# 5566485 – Multifunctional fusion protein, Aedes aegypti

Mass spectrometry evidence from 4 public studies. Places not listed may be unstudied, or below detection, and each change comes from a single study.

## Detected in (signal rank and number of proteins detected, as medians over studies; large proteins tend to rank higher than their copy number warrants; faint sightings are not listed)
embryo (Aedes aegypti with Wolbachia pipientis)	no. 30 of 1000 (1 study)
adult female	no. 37 of 450 (1 study)
testis (Aedes aegypti with Wolbachia pipientis)	no. 100 of 2400 (1 study)
larva	no. 300 of 860 (1 study)
midgut	no. 950 of 2900 (1 study)
Aag-2 cells	no. 970 of 1400 (1 study)